CCN family member 4 (Ccn4), Mus musculus [O54775]

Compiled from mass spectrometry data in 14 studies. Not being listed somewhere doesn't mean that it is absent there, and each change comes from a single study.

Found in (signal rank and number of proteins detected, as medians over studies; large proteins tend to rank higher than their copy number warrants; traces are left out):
• amniotic fluid: rank 280 of 530 (1 study)
• embryonic fibroblasts: rank 3500 of 6600 (8 studies, middle half 3000 to 4500)
• podocytes: rank 4200 of 7400 (1 study)

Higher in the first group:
• T-cadherin siRNA vs control siRNA [C2C12 mouse myotubes]: 1.6x (n=4)

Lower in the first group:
• trametinib plus nintedanib (3 days) vs untreated [secreted proteins in concentrated culture supernatant of mouse 9091 pancreatic cancer cells]: quantified only in 9091 control (n=3)
• trametinib plus nintedanib (7 days) vs untreated [secreted proteins in concentrated culture supernatant of mouse 9091 pancreatic cancer cells]: quantified only in 9091 control (n=3)
• day 15 vs day 13 [amniotic fluid of mouse fetuses]: 3.3x (n=3)
• day 17 vs day 11 [amniotic fluid of mouse fetuses]: 2.6x (n=3)
• day 3 vs day 0 of reprogramming, wild-type [mouse embryonic fibroblasts and early iPSC colonies during reprogramming with Yamanaka factors]: 3.8x (n=3)
• day 3 vs day 0 of reprogramming, CYLD-deficient [mouse embryonic fibroblasts and early iPSC colonies during reprogramming with Yamanaka factors]: 3.6x (n=3)
• 200 nM halofuginone (5 h) vs untreated, in eIF2α A/A cells [mouse embryonic fibroblasts with non-phosphorylatable eIF2α (S51A, A/A)]: 2.7x (n=2)
• 450 mOsm/l medium vs 350 mOsm/l control, both at 37 °C [quiescent primary lung fibroblasts from mice, grown to confluence in culture]: 1.6x (n=2)

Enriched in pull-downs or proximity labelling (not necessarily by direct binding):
• LysoTag lysosome IP vs mock IP, wild-type VPS35 [anti-HA pull-downs from immortalized mouse embryonic fibroblasts]: 10x (n=6)
• LysoTag lysosome IP vs mock IP [anti-HA pull-downs from homozygous VPS35 D620N knock-in mouse embryonic fibroblasts]: 4.7x (n=6)